GLO3 Glycolate oxidase 3 in Oryza sativa

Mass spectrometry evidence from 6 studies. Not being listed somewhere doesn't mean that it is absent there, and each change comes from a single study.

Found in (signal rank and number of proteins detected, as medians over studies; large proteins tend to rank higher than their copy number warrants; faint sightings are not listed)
- shoot — rank 500 of 4300 (1 study)
- shoot (Oryza sativa with Rhizoctonia solani) — rank 530 of 4300 (1 study)
- leaf — rank 1300 of 6800 (4 studies, 320 to 1800)
- seed — rank 2000 of 6000 (1 study)
- seedling — rank 2200 of 4200 (1 study)

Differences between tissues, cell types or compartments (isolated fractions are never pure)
- Oryza sativa; seed vs leaf: 2.5x lower (n=3)